## Sus scrofa NCAPH (Condensin complex subunit 2) [F1SU46]

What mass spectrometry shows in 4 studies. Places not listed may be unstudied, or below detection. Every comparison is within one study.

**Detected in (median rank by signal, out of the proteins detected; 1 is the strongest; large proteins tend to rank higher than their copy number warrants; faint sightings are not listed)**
- granulosa cells	no. 950 of 4300 (1 study)
- pancreatic ductal organoids	no. 2200 of 8300 (1 study)
- anterior pituitary cells	no. 3200 of 6400 (1 study)
- pancreas	no. 3600 of 6000 (1 study)